**Ints3 – Integrator complex subunit 3 in Rattus norvegicus [D3ZUT9]**

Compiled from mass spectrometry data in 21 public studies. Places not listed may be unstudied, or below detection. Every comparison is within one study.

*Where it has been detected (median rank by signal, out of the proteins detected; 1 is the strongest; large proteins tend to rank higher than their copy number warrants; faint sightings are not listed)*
  R28 cells; rank 1200 of 4200 (1 study)
  INS-1E cells; rank 2100 of 10000 (1 study)
  heart primordium; rank 1900 of 7200 (1 study)
  oligodendrocyte precursor cells; rank 1300 of 3400 (1 study)
  prostate; rank 1500 of 3900 (1 study)
  thymus; rank 1600 of 3800 (1 study)
  primitive heart tube; rank 2200 of 7100 (1 study)
  INS-1 cells; rank 2000 of 5000 (1 study)
  RCS cells; rank 1700 of 3400 (1 study)
  astrocytes; rank 1800 of 3700 (1 study)
  neurointermediate lobe of pituitary; rank 2800 of 7300 (2 studies, 2600 to 3000)
  Sertoli cells; rank 2300 of 4400 (1 study)
  cardiomyocytes; rank 1900 of 3000 (1 study)
  spermatocytes; rank 2700 of 4300 (1 study)
  NR8383 cells; rank 3200 of 6000 (1 study)
  spermatids; rank 2800 of 4200 (1 study)
  cultured neuronal cells; rank 3600 of 6300 (1 study)
  heart; rank 3800 of 6700 (1 study)
  frontal cortex; rank 3800 of 6700 (1 study)
  bone marrow mesenchymal stromal cells; rank 4400 of 7300 (1 study)
  kidney; rank 4700 of 7600 (2 studies, 4400 to 5100)

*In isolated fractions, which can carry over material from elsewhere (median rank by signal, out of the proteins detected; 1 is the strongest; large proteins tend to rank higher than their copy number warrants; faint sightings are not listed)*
  INS-1E cells, nucleus; rank 940 of 9300 (1 study)
  INS-1E cells, membranes; rank 1200 of 9300 (1 study)

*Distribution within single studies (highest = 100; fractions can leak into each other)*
  fractions of INS-1E cells: nucleus 100, membranes 44, whole 24, cytoplasm 6

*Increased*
  MCAO with 7 days reperfusion vs sham, in right cerebral cortex of adult rats: 2.2x (n=4)

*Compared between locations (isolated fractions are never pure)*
  cardiac fibroblasts vs cardiomyocytes, in Rattus norvegicus: 2x lower (n=3)
  cytoplasm vs total lysate, in Rattus norvegicus INS-1E cells: 5.3x lower (n=3)
  nucleus vs total lysate, in Rattus norvegicus INS-1E cells: 3.9x higher (n=3)